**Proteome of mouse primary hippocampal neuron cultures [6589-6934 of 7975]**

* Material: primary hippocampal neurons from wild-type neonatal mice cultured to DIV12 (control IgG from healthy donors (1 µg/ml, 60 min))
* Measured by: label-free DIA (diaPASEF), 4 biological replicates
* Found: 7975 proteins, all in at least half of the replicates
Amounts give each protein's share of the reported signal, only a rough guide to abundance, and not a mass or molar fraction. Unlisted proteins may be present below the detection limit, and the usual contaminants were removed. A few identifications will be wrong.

6589. pre-rRNA 2'-O-ribose RNA methyltransferase FTSJ3 (Ftsj3)  13 ppm
6590. Carboxypeptidase Q (Cpq)  13 ppm
6591. Ras association domain-containing protein 5 (Rassf5)  13 ppm
6592. Extracellular sulfatase Sulf-2 (Sulf2)  13 ppm
6593. Ankyrin repeat domain-containing protein 49 (Ankrd49)  12 ppm
6594. Ubiquitin carboxyl-terminal hydrolase 25 (Usp25)  12 ppm
6595. Liprin-beta-1 (Ppfibp1)  12 ppm
6596. Ubiquitin-conjugating enzyme E2 R1 (Cdc34)  12 ppm
6597. TM2 domain-containing protein 2 (Tm2d2)  12 ppm
6598. Cytochrome c oxidase assembly protein COX18, mitochondrial (Cox18)  12 ppm
6599. Probable ATP-dependent RNA helicase DDX59 (Ddx59)  12 ppm
6600. Ankycorbin (Rai14)  12 ppm
6601. Cyclin-dependent kinase 18 (Cdk18)  12 ppm
6602. Eukaryotic translation initiation factor 4E-binding protein 2 (Eif4ebp2)  12 ppm
6603. Heat shock protein beta-8 (Hspb8)  12 ppm
6604. Protein prune homolog 2 (Prune2)  12 ppm
6605. Rho guanine nucleotide exchange factor TIAM2 (Tiam2)  12 ppm
6606. DNA-directed RNA polymerases I, II, and III subunit RPABC2 (Polr2f)  12 ppm, detected in 3 of 4
6607. SUN domain-containing protein 1 (Sun1)  12 ppm
6608. Transcription initiation factor TFIID subunit 6 (Taf6)  12 ppm
6609. Insulin receptor (Insr)  12 ppm
6610. Zinc finger CCHC domain-containing protein 18 (Zcchc18)  12 ppm, detected in 3 of 4
6611. Uncharacterized protein CXorf38 homolog (Q8C5K5)  12 ppm
6612. Glucose-induced degradation protein 4 homolog (Gid4)  12 ppm
6613. Interleukin-1 receptor accessory protein (Il1rap)  12 ppm
6614. Zinc finger CCHC domain-containing protein 17 (Zcchc17)  12 ppm
6615. Ribonucleoprotein PTB-binding 2 (Raver2)  12 ppm
6616. Lactosylceramide alpha-2,3-sialyltransferase (St3gal5)  12 ppm
6617. Transport and Golgi organization protein 6 homolog (Tango6)  12 ppm
6618. Proton-associated sugar transporter A (Slc45a1)  12 ppm
6619. RNA helicase (Dhx16)  12 ppm
6620. Zinc fingers and homeoboxes protein 1 (Zhx1)  12 ppm
6621. Uncharacterized aarF domain-containing protein kinase 2 (Adck2)  12 ppm
6622. BTB/POZ domain-containing protein KCTD7 (Kctd7)  12 ppm
6623. Wings apart-like protein homolog (Wapl)  12 ppm
6624. Kelch domain-containing protein 10 (Klhdc10)  12 ppm
6625. Pleckstrin homology domain-containing family B member 2 (Plekhb2)  12 ppm
6626. Retinoic acid receptor RXR-beta (Rxrb)  12 ppm
6627. Peroxisome biogenesis factor 10 (Pex10)  12 ppm
6628. Protein LBH (Lbh)  12 ppm
6629. Protein Wiz (Wiz)  12 ppm
6630. DENN domain-containing protein 5B (Dennd5b)  12 ppm
6631. Microtubule-associated serine/threonine-protein kinase 2 (Mast2)  12 ppm
6632. Bromodomain-containing protein 9 (Brd9)  12 ppm
6633. Rho-related GTP-binding protein RhoN (Rnd2)  12 ppm
6634. Osmosensitive cation channel TMEM63C (Tmem63c)  12 ppm
6635. Golgi reassembly-stacking protein 1 (Gorasp1)  12 ppm
6636. Transient receptor potential cation channel subfamily M member 3 (Trpm3)  12 ppm
6637. GA-binding protein alpha chain (Gabpa)  12 ppm
6638. RNA exonuclease 4 (Rexo4)  12 ppm
6639. Histone deacetylase complex subunit SAP30 (Sap30)  12 ppm, detected in 3 of 4
6640. Non-structural maintenance of chromosomes element 3 homolog (Nsmce3)  12 ppm
6641. Pantothenate kinase 1 (Pank1)  12 ppm
6642. Protocadherin alpha 5 (Pcdha5)  12 ppm, detected in 3 of 4
6643. Cell death regulator Aven (Aven)  12 ppm
6644. Protein-L-isoaspartate O-methyltransferase domain-containing protein 2 (Pcmtd2)  12 ppm
6645. Voltage-dependent calcium channel gamma-3 subunit (Cacng3)  12 ppm, detected in 3 of 4
6646. Exosome complex component CSL4 (Exosc1)  12 ppm
6647. Apoptosis-resistant E3 ubiquitin protein ligase 1 (Arel1)  12 ppm
6648. Histone-lysine N-methyltransferase SETDB1 (Setdb1)  12 ppm
6649. Neugrin (Ngrn)  12 ppm
6650. Cytochrome P450 (Cyp2d22)  12 ppm
6651. Transmembrane protein 222 (Tmem222)  12 ppm
6652. Sarcoplasmic/endoplasmic reticulum calcium ATPase regulator ARLN (Arln)  12 ppm
6653. Metallophosphoesterase domain-containing protein 1 (Mpped1)  12 ppm
6654. Ribonuclease P protein subunit p20 (Pop7)  12 ppm
6655. G protein-coupled receptor kinase 5 (Grk5)  12 ppm
6656. Peripheral-type benzodiazepine receptor-associated protein 1 (Tspoap1)  12 ppm
6657. Sal-like protein 2 (Sall2)  12 ppm
6658. Golgi integral membrane protein 4 (Golim4)  12 ppm
6659. PRKR-interacting protein 1 (Prkrip1)  12 ppm
6660. Pleckstrin homology domain-containing family O member 1 (Plekho1)  12 ppm
6661. Galactocerebrosidase (Galc)  12 ppm
6662. Zinc finger and SCAN domain-containing protein 21 (Zscan21)  12 ppm
6663. Guanine nucleotide exchange factor VAV2 (Vav2)  12 ppm
6664. Tryptophan--tRNA ligase, mitochondrial (Wars2)  12 ppm
6665. Interferon-induced, double-stranded RNA-activated protein kinase (Eif2ak2)  12 ppm
6666. Angiotensin-converting enzyme (Ace)  12 ppm
6667. CXADR-like membrane protein (Clmp)  12 ppm
6668. Large ribosomal subunit protein bL34m (Mrpl34)  12 ppm
6669. NEDD4-like E3 ubiquitin-protein ligase WWP2 (Wwp2)  12 ppm
6670. F-box only protein 11 (Fbxo11)  12 ppm
6671. Optineurin (Optn)  12 ppm
6672. DNA-directed RNA polymerase, mitochondrial (Polrmt)  12 ppm
6673. Soluble calcium-activated nucleotidase 1 (Cant1)  12 ppm
6674. Neutral amino acid uniporter 4 (Slc36a4)  12 ppm
6675. Acyl-Coenzyme A dehydrogenase family, member 12 (Acad12)  12 ppm, detected in 3 of 4
6676. Zinc finger CCCH-type with G patch domain-containing protein (Zgpat)  12 ppm
6677. RNA polymerase I-specific transcription initiation factor RRN3 (Rrn3)  12 ppm
6678. Nicotinamide/nicotinic acid mononucleotide adenylyltransferase 2 (Nmnat2)  12 ppm
6679. FAD-dependent oxidoreductase domain-containing protein 2 (Foxred2)  12 ppm
6680. Transmembrane protein 59-like (Tmem59l)  12 ppm
6681. YY1-associated factor 2 (Yaf2)  12 ppm, detected in 3 of 4
6682. F-box only protein 4 (Fbxo4)  12 ppm
6683. TGF-beta-activated kinase 1 and MAP3K7-binding protein 3 (Tab3)  12 ppm
6684. Solute carrier family 35 member C2 (Slc35c2)  12 ppm
6685. Son of sevenless homolog 2 (Sos2)  12 ppm
6686. Lysosomal Pro-X carboxypeptidase (Prcp)  12 ppm
6687. Semaphorin-4G (Sema4g)  12 ppm
6688. Palmitoyltransferase ZDHHC8 (Zdhhc8)  12 ppm, detected in 3 of 4
6689. Intraflagellar transport protein 56 (Ift56)  12 ppm
6690. Cordon-bleu protein-like 1 (Cobll1)  12 ppm, detected in 3 of 4
6691. Exosome complex component RRP43 (Exosc8)  12 ppm
6692. Growth arrest-specific protein 1 (Gas1)  12 ppm
6693. Solute carrier family 25 member 35 (Slc25a35)  12 ppm
6694. Cytosolic Fe-S cluster assembly factor NUBP1 (Nubp1)  12 ppm
6695. Yae1 domain containing 1 (Yae1d1)  12 ppm
6696. ALK tyrosine kinase receptor (Alk)  12 ppm
6697. Extracellular matrix organizing protein FRAS1 (Fras1)  12 ppm, detected in 3 of 4
6698. Transmembrane protein 178A (Tmem178a)  12 ppm
6699. EEF1A lysine methyltransferase 1 (Eef1akmt1)  12 ppm
6700. Matrix metalloproteinase-15 (Mmp15)  12 ppm
6701. Transducin beta-like protein 3 (Tbl3)  12 ppm
6702. Coiled-coil domain-containing protein 134 (Ccdc134)  12 ppm
6703. Bromodomain-containing protein 8 (Brd8)  12 ppm
6704. Collagen alpha-1(XXVI) chain (Col26a1)  12 ppm
6705. Tetratricopeptide repeat protein 8 (Ttc8)  12 ppm
6706. Synaptopodin-2 (Synpo2)  12 ppm
6707. RNA helicase (Dhx35)  12 ppm
6708. tRNA (guanine(10)-N(2))-methyltransferase TRMT11 (Trmt11)  12 ppm, detected in 3 of 4
6709. Mediator of RNA polymerase II transcription subunit 28 (Med28)  12 ppm, detected in 2 of 4
6710. Citron Rho-interacting kinase (Cit)  12 ppm
6711. Activated CDC42 kinase 1 (Tnk2)  12 ppm
6712. Multiple myeloma tumor-associated protein 2 homolog (Mmtag2)  12 ppm
6713. Chromogranin-A (Chga)  12 ppm
6714. Tro protein (Tro)  12 ppm
6715. Inhibitory synaptic factor 2A (Insyn2a)  12 ppm
6716. Legumain (Lgmn)  12 ppm
6717. AMSH-like protease (Stambpl1)  12 ppm
6718. T-box brain protein 1 (Tbr1)  12 ppm
6719. Coiled-coil and C2 domain-containing protein 1B (Cc2d1b)  12 ppm
6720. Intraflagellar transport protein 70B (Ift70b)  12 ppm
6721. R3H domain-containing protein 4 (R3hdm4)  12 ppm
6722. Protein TMED8 (Tmed8)  12 ppm
6723. Thiosulfate sulfurtransferase/rhodanese-like domain-containing protein 3 (Tstd3)  12 ppm
6724. Protocadherin beta-14 (Pcdhb14)  12 ppm
6725. EGF domain-specific O-linked N-acetylglucosamine transferase (Eogt)  12 ppm
6726. Rho guanine nucleotide exchange factor 28 (Arhgef28)  12 ppm
6727. Activating molecule in BECN1-regulated autophagy protein 1 (Ambra1)  12 ppm
6728. Potassium voltage-gated channel subfamily A member 3 (Kcna3)  12 ppm
6729. Zinc finger protein 37 (Zfp37)  12 ppm
6730. Chromobox protein homolog 8 (Cbx8)  12 ppm, detected in 3 of 4
6731. Zinc finger protein 830 (Znf830)  12 ppm
6732. Zinc finger protein 865 (Znf865)  12 ppm
6733. Bifunctional methylenetetrahydrofolate dehydrogenase/cyclohydrolase, mitochondrial (Mthfd2)  12 ppm
6734. F-box only protein 38 (Fbxo38)  12 ppm
6735. Protocadherin beta 20 (Pcdhb20)  12 ppm
6736. Cytoplasmic dynein 2 light intermediate chain 1 (Dync2li1)  12 ppm
6737. G1/S-specific cyclin-D2 (Ccnd2)  12 ppm
6738. Zinc finger protein 651 (Zbtb47)  12 ppm
6739. Pyroglutamyl-peptidase 1 (Pgpep1)  12 ppm, detected in 3 of 4
6740. Protocadherin gamma subfamily A, 7 (Pcdhga7)  12 ppm
6741. Integrator complex subunit 8 (Ints8)  12 ppm
6742. Semaphorin-6D (Sema6d)  12 ppm
6743. Transmembrane protein 198 (Tmem198)  12 ppm
6744. Protein FAM13C (Fam13c)  12 ppm
6745. Kynurenine--oxoglutarate transaminase 1 (Kyat1)  12 ppm
6746. Testis-specific Y-encoded-like protein 5 (Tspyl5)  12 ppm
6747. Zinc finger protein 362 (Zfp362)  12 ppm
6748. Semaphorin-6A (Sema6a)  12 ppm
6749. TBC1 domain family, member 16 (Tbc1d16)  12 ppm
6750. FERM and PDZ domain containing 3 (Frmpd3)  12 ppm
6751. Transmembrane protein 41A (Tmem41a)  12 ppm
6752. Storkhead-box protein 2 (Stox2)  12 ppm
6753. Protein phosphatase 1 regulatory subunit 3F (Ppp1r3f)  12 ppm
6754. Adenylate cyclase type 8 (Adcy8)  12 ppm
6755. Basic immunoglobulin-like variable motif-containing protein (Bivm)  12 ppm
6756. DNA polymerase zeta catalytic subunit (Rev3l)  12 ppm, detected in 3 of 4
6757. Malignant T-cell-amplified sequence 2 (Mcts2)  12 ppm
6758. Protein STPG4 (Stpg4)  12 ppm, detected in 3 of 4
6759. Selenoprotein H (Selenoh)  12 ppm
6760. Ribosome biogenesis protein NSA2 homolog (Nsa2)  12 ppm
6761. Telomerase Cajal body protein 1 (Wrap53)  12 ppm, detected in 3 of 4
6762. Protein-L-isoaspartate O-methyltransferase domain-containing protein 1 (Pcmtd1)  12 ppm
6763. Phospholipid phosphatase 1 (Plpp1)  12 ppm
6764. AN1-type zinc finger protein 6 (Zfand6)  12 ppm
6765. Receptor-type tyrosine-protein phosphatase mu (Ptprm)  12 ppm
6766. cAMP-regulated phosphoprotein 21 (Arpp21)  11 ppm
6767. Myotubularin (Mtm1)  11 ppm
6768. REST corepressor 3 (Rcor3)  11 ppm
6769. Nucleus accumbens-associated protein 2 (Nacc2)  11 ppm, detected in 3 of 4
6770. Cysteine and glycine-rich protein 2 (Csrp2)  11 ppm
6771. TBC1 domain family member 4 (Tbc1d4)  11 ppm
6772. Growth factor receptor-bound protein 10 (Grb10)  11 ppm
6773. RNA-binding region-containing protein 3 (Rnpc3)  11 ppm
6774. Mediator of RNA polymerase II transcription subunit 17 (Med17)  11 ppm
6775. Coiled-coil-helix-coiled-coil-helix domain-containing protein 5 (Chchd5)  11 ppm
6776. Ribosome biogenesis protein NOP53 (Nop53)  11 ppm
6777. Dynein axonemal assembly factor 9 (Dnaaf9)  11 ppm
6778. Microfibrillar-associated protein 3-like (Mfap3l)  11 ppm
6779. 6-phosphofructo-2-kinase/fructose-2,6-biphosphatase 3 (Pfkfb3)  11 ppm
6780. STE20-related kinase adapter protein beta (Stradb)  11 ppm
6781. Fibroblast growth factor receptor substrate 2 (Frs2)  11 ppm
6782. General transcription factor IIH subunit 3 (Gtf2h3)  11 ppm
6783. Myelin transcription factor 1-like protein (Myt1l)  11 ppm
6784. Alpha-1,3-mannosyl-glycoprotein 2-beta-N-acetylglucosaminyltransferase (Mgat1)  11 ppm
6785. Cyclin-K (Ccnk)  11 ppm
6786. Zinc finger protein ubi-d4 (Dpf2)  11 ppm
6787. Carboxymethylenebutenolidase homolog (Cmbl)  11 ppm
6788. Protein disulfide isomerase Creld2 (Creld2)  11 ppm
6789. Syntaxin-binding protein 4 (Stxbp4)  11 ppm
6790. Apoptosis-stimulating of p53 protein 2 (Tp53bp2)  11 ppm
6791. EF-hand calcium-binding domain-containing protein 14 (Efcab14)  11 ppm
6792. CMP-sialic acid transporter (Slc35a1)  11 ppm
6793. CD151 antigen (Cd151)  11 ppm
6794. Leucine-rich repeat transmembrane neuronal protein 3 (Lrrtm3)  11 ppm
6795. E3 ubiquitin-protein ligase pellino homolog 1 (Peli1)  11 ppm, detected in 3 of 4
6796. FGFR1 oncogene partner 2 homolog (Fgfr1op2)  11 ppm
6797. Queuosine 5'-phosphate N-glycosylase/hydrolase (QNG1)  11 ppm, detected in 3 of 4
6798. Contactin-4 (Cntn4)  11 ppm
6799. DNA-directed RNA polymerase II subunit RPB11 (Polr2j)  11 ppm
6800. Pleckstrin homology-like domain family A member 3 (Phlda3)  11 ppm
6801. Negative elongation factor E (Nelfe)  11 ppm
6802. BTB/POZ domain-containing adapter for CUL3-mediated RhoA degradation protein 2 (Tnfaip1)  11 ppm
6803. 5-hydroxymethyl-dUMP N-hydrolase (Dnph1)  11 ppm
6804. Antizyme inhibitor 2 (Azin2)  11 ppm, detected in 3 of 4
6805. Fibronectin type III domain-containing protein 10 (Fndc10)  11 ppm
6806. Protrudin (Zfyve27)  11 ppm
6807. Transcription intermediary factor 1-alpha (Trim24)  11 ppm
6808. tRNA (cytidine(32)/guanosine(34)-2'-O)-methyltransferase (Ftsj1)  11 ppm, detected in 3 of 4
6809. Deoxyuridine 5'-triphosphate nucleotidohydrolase (Dut)  11 ppm
6810. Male-specific lethal 1 homolog (Msl1)  11 ppm
6811. Carnosine N-methyltransferase (Carnmt1)  11 ppm
6812. Ubiquitin carboxyl-terminal hydrolase 28 (Usp28)  11 ppm
6813. Protein DENND6A (Dennd6a)  11 ppm
6814. Diphthine--ammonia ligase (Dph6)  11 ppm
6815. Cytosolic iron-sulfur assembly component 2B (Ciao2b)  11 ppm
6816. Beta-1-syntrophin (Sntb1)  11 ppm
6817. Tubulin polyglutamylase TTLL7 (Ttll7)  11 ppm, detected in 3 of 4
6818. Solute carrier family 41 member 3 (Slc41a3)  11 ppm
6819. SUN domain-containing protein 2 (Sun2)  11 ppm
6820. Protein CEBPZOS (Cebpzos)  11 ppm
6821. tRNA (carboxymethyluridine(34)-5-O)-methyltransferase ALKBH8 (Alkbh8)  11 ppm
6822. Ribosomal protein S6 kinase alpha-4 (Rps6ka4)  11 ppm, detected in 3 of 4
6823. Aldehyde dehydrogenase family 16 member A1 (Aldh16a1)  11 ppm
6824. Cyclin-dependent kinase 4 inhibitor C (Cdkn2c)  11 ppm
6825. Glutamate receptor ionotropic, NMDA 2D (Grin2d)  11 ppm
6826. Protein HIRA (Hira)  11 ppm
6827. Ceramide-1-phosphate transfer protein (Cptp)  11 ppm
6828. Chemokine-like protein TAFA-1 (Tafa1)  11 ppm
6829. Sperm-associated antigen 7 (Spag7)  11 ppm
6830. Ubiquinol-cytochrome c reductase complex assembly factor 5 (Uqcc5)  11 ppm
6831. Transcription factor HIVEP2 (Hivep2)  11 ppm
6832. Ribosomal oxygenase 2 (Riox2)  11 ppm
6833. Myosin light chain 3 (Myl3)  11 ppm
6834. Glucosamine 6-phosphate N-acetyltransferase (Gnpnat1)  11 ppm
6835. RanBP-type and C3HC4-type zinc finger-containing protein 1 (Rbck1)  11 ppm
6836. BH3-interacting domain death agonist (Bid)  11 ppm
6837. Mediator of RNA polymerase II transcription subunit 12 (Med12)  11 ppm
6838. Nonsense-mediated mRNA decay factor SMG7 (Smg7)  11 ppm, detected in 3 of 4
6839. Contactin-6 (Cntn6)  11 ppm
6840. UPF0690 protein C1orf52 homolog (Q9CWU4)  11 ppm
6841. Cotranscriptional regulator ARB2A (Arb2a)  11 ppm
6842. Mediator of RNA polymerase II transcription subunit 21 (Med21)  11 ppm
6843. Ceramide synthase 4 (Cers4)  11 ppm
6844. Death domain-associated protein 6 (Daxx)  11 ppm
6845. Kinesin-like protein KIF15 (Kif15)  11 ppm
6846. E3 ubiquitin-protein ligase TRIM56 (Trim56)  11 ppm
6847. Sialin (Slc17a5)  11 ppm
6848. Kelch-like protein 2 (Klhl2)  11 ppm
6849. Chaperone Ric-8B (Ric8b)  11 ppm, detected in 3 of 4
6850. Cyclin-L1 (Ccnl1)  11 ppm
6851. Carboxyl-terminal PDZ ligand of neuronal nitric oxide synthase protein (Nos1ap)  11 ppm
6852. Transmembrane protein 168 (Tmem168)  11 ppm
6853. Very long chain fatty acid elongase 6 (Elovl6)  11 ppm
6854. General transcription factor IIH subunit 1 (Gtf2h1)  11 ppm
6855. Torsin-1A-interacting protein 2 (Tor1aip2)  11 ppm
6856. Protein O-mannose kinase (Pomk)  11 ppm
6857. Ceruloplasmin (Cp)  11 ppm
6858. Amyloid beta precursor protein binding family B member 2 (Apbb2)  11 ppm
6859. Cytochrome P450 CYP4F16 (Cyp4f16)  11 ppm
6860. Poliovirus receptor (Pvr)  11 ppm
6861. ATP-dependent RNA helicase DDX51 (Ddx51)  11 ppm
6862. AP-4 complex accessory subunit RUSC2 (Rusc2)  11 ppm
6863. Prostate tumor-overexpressed gene 1 protein homolog (Ptov1)  11 ppm
6864. 6-pyruvoyl tetrahydrobiopterin synthase (Pts)  11 ppm, detected in 3 of 4
6865. Protein S100-A1 (S100a1)  11 ppm
6866. Zinc finger protein 318 (Znf318)  11 ppm
6867. Dual specificity protein phosphatase 14 (Dusp14)  11 ppm
6868. Tetratricopeptide repeat protein 28 (Ttc28)  11 ppm
6869. Junctophilin-1 (Jph1)  11 ppm
6870. MIF4G domain-containing protein (Mif4gd)  11 ppm
6871. Ankyrin repeat domain-containing protein 13A (Ankrd13a)  11 ppm
6872. Protein CLEC16A (Clec16a)  11 ppm, detected in 3 of 4
6873. Integrin alpha-7 (Itga7)  11 ppm
6874. Growth/differentiation factor 10 (Gdf10)  11 ppm, detected in 3 of 4
6875. RNA-binding protein MEX3D (Mex3d)  11 ppm
6876. Pre-mRNA-splicing factor SYF2 (Syf2)  11 ppm
6877. Thioredoxin reductase 3 (Txnrd3)  11 ppm, detected in 3 of 4
6878. Protein sidekick-1 (Sdk1)  11 ppm
6879. Rab-like protein 2A (Rabl2)  11 ppm
6880. DNA-directed RNA polymerase I subunit RPA43 (Polr1f)  11 ppm
6881. Sine oculis-binding protein homolog (Sobp)  11 ppm
6882. EEF1A lysine methyltransferase 2 (Eef1akmt2)  11 ppm, detected in 3 of 4
6883. Intraflagellar transport protein 25 homolog (Ift25)  11 ppm, detected in 3 of 4
6884. Dual specificity tyrosine-phosphorylation-regulated kinase 1B (Dyrk1b)  11 ppm, detected in 3 of 4
6885. Signal transducer and activator of transcription 5B (Stat5b)  11 ppm
6886. G kinase-anchoring protein 1 (Gkap1)  11 ppm
6887. Microtubule-associated serine/threonine-protein kinase 4 (Mast4)  11 ppm
6888. UPF0461 protein C5orf24 homolog (Q80X32)  11 ppm
6889. Cx9C motif-containing protein 4 (Cmc4)  11 ppm
6890. Serine/threonine-protein phosphatase 6 regulatory ankyrin repeat subunit B (Ankrd44)  11 ppm
6891. Prepronociceptin (Pnoc)  11 ppm
6892. Zinc finger protein 629 (Znf629)  11 ppm
6893. Protein FAM76A (Fam76a)  11 ppm
6894. Transmembrane protein 70, mitochondrial (Tmem70)  11 ppm
6895. 2-hydroxyacylsphingosine 1-beta-galactosyltransferase (Ugt8)  11 ppm
6896. Phosphopentomutase (Pgm2)  11 ppm
6897. Protein RIC-3 (Ric3)  11 ppm, detected in 3 of 4
6898. RELT-like protein 1 (Rell1)  11 ppm
6899. Zinc finger protein 346 (Znf346)  11 ppm
6900. HEAT repeat-containing protein 1 (Heatr1)  11 ppm
6901. Betaine--homocysteine S-methyltransferase 1 (Bhmt)  11 ppm, detected in 3 of 4
6902. Nuclear receptor-binding factor 2 (Nrbf2)  11 ppm
6903. Protein HEXIM1 (Hexim1)  11 ppm
6904. Adaptin ear-binding coat-associated protein 2 (Necap2)  11 ppm
6905. Heparan-alpha-glucosaminide N-acetyltransferase (Hgsnat)  11 ppm
6906. Metallophosphoesterase MPPED2 (Mpped2)  11 ppm
6907. Protein orai-2 (Orai2)  11 ppm
6908. Breast cancer metastasis-suppressor 1-like protein (Brms1l)  11 ppm, detected in 3 of 4
6909. E3 ubiquitin-protein ligase MARCHF1 (Marchf1)  11 ppm
6910. Glycoprotein endo-alpha-1,2-mannosidase (Manea)  11 ppm, detected in 3 of 4
6911. ATP-dependent translocase ABCB1 (Abcb1b)  11 ppm
6912. Cyclin-dependent kinase 5 activator 1 (Cdk5r1)  11 ppm
6913. Nucleolar complex protein 3 homolog (Noc3l)  11 ppm
6914. Ribosome biogenesis protein BOP1 (Bop1)  11 ppm
6915. Paxillin (Pxn)  11 ppm
6916. MAGE family member E2 (Magee2)  11 ppm
6917. Ephrin type-A receptor 7 (Epha7)  11 ppm
6918. Poly [ADP-ribose] polymerase tankyrase-1 (Tnks)  11 ppm
6919. Arginine/serine-rich coiled-coil protein 2 (Rsrc2)  11 ppm
6920. Mitochondrial import inner membrane translocase subunit Tim17-A (Timm17a)  11 ppm
6921. General transcription factor IIH subunit 4 (Gtf2h4)  11 ppm
6922. MICAL-like protein 2 (Micall2)  11 ppm
6923. Mage-g2 (Nscme3l)  11 ppm, detected in 3 of 4
6924. SWI/SNF-related matrix-associated actin-dependent regulator of chromatin subfamily A member 1 (Smarca1)  11 ppm
6925. Probable ATP-dependent RNA helicase DDX47 (Ddx47)  11 ppm, detected in 3 of 4
6926. Protein phosphatase 1 regulatory subunit 1B (Ppp1r1b)  11 ppm
6927. LisH domain-containing protein ARMC9 (Armc9)  11 ppm
6928. Obscurin-like protein 1 (Obsl1)  11 ppm, detected in 3 of 4
6929. Large ribosomal subunit protein mL52 (Mrpl52)  11 ppm
6930. cGMP-dependent protein kinase 1 (Prkg1)  11 ppm
6931. Cell surface glycoprotein MUC18 (Mcam)  11 ppm
6932. Oxysterol-binding protein-related protein 3 (Osbpl3)  11 ppm
6933. DnaJ homolog subfamily C member 28 (Dnajc28)  11 ppm
6934. Discoidin, CUB and LCCL domain-containing protein 2 (Dcbld2)  11 ppm